Betaine aldehyde dehydrogenase (betB), Escherichia coli

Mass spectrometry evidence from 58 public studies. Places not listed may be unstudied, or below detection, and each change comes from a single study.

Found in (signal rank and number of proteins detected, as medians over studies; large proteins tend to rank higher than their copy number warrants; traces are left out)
  cultured cells (Escherichia coli with Piromyces finnis) [no. 560 of 1600 (1 study)]
  cultured cells [no. 770 of 1800 (50 studies, middle half 570 to 1100)]
  cultured cells (Escherichia coli with Escherichia phage hildybeyeler) [no. 920 of 2400 (1 study)]
  adhered cells [no. 620 of 1000 (1 study)]
  cultured cells (Escherichia coli with Escherichia virus T7) [no. 1000 of 2700 (1 study)]
  biofilm (Proteus mirabilis with Escherichia coli) [no. 2300 of 5300 (1 study)]
  biofilm (Proteus mirabilis with Escherichia coli with Enterococcus faecalis) [no. 2600 of 5700 (1 study)]
  SNU-C5 cells (Homo sapiens with Escherichia coli) [no. 5300 of 9100 (1 study)]

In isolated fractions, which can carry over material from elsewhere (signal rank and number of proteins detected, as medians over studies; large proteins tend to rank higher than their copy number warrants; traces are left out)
  cultured cells, soluble high molecular weight fraction [no. 230 of 1800 (1 study)]

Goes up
  Escherichia coli K-12 cells | editing-deficient IleRS vs wild-type IleRS, both with clpB deletion and valine added | 4.2× (n=4)
  Escherichia coli K-12 cells | editing-deficient IleRS vs wild-type IleRS, both with clpB deletion and norvaline added | 2.9× (n=4)
  Escherichia coli K-12 cells | valine added vs no addition, editing-deficient IleRS with clpB deletion | 3.1× (n=4)
  Escherichia coli K-12 cells | norvaline added vs no addition, editing-deficient IleRS with clpB deletion | 2.1× (n=4); this study has 2 more such comparisons
  Escherichia coli W3110 Δrha cells carrying a rhamnose-inducible expression vector, grown in LB | periplasmic hGH production (DsbA signal peptide) vs empty vector | 2× (n=3)
  Escherichia coli W3110 Δrha cells carrying a rhamnose-inducible expression vector, grown in LB | periplasmic hGH production (Hbp signal peptide) vs empty vector | 1.8× (n=3)
  uropathogenic Escherichia coli CFT073 cells grown in MOPS glucose minimal medium | aerobic vs anaerobic growth, wild type | 5.6× (n=3)
  Escherichia coli K-12 MG1655 cells grown in MOPS glucose minimal medium | aerobic vs anaerobic growth, wild type | 15× (n=3)
  Escherichia coli BW25113 cells grown anaerobically in LB with nitrate | 2,2'-dipyridyl (iron chelation) vs no chelator, in tusA deletion | 3.3× (n=3)
  engineered formatotrophic Escherichia coli K4 strains | K4M* strain vs K4e parental strain | 11× (n=3)
  engineered formatotrophic Escherichia coli K4 strains | evolved K4Me2 vs K4e parental strain | 8.1× (n=3)

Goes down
  Escherichia coli K-12 cells growing in LB | 90 min outgrowth vs stationary phase (0 min) | 5.2× (n=2)
  extraintestinal pathogenic Escherichia coli strain UTI89 grown in LB to mid-log phase | miaA deletion vs wild type | 6.2× (n=3)
  Escherichia coli K-12 MG1655 cells grown in Gutnick minimal medium and nitrogen-starved for 24 h | hfq deletion vs wild type | 1.5× (n=3)
  Escherichia coli K-12 MG1655 cultures | lon E240K suppressor vs rnpA49 parent, both at 40 C | 1.7× (n=2)
  Escherichia coli K-12 MG1655 cultures | 5x rnpA49 amplification vs rnpA49 parent, both at 30 C | 1.4× (n=2)
  Escherichia coli K-12 MG1655 cultures | 5x rnpA49 amplification vs rnpA49 parent, both at 40 C | 1.8× (n=2)
  soluble fraction of E. coli delta metC cells grown in minimal medium to stationary phase | Resc4 expression vs natural metC expression | 1.9× (n=3)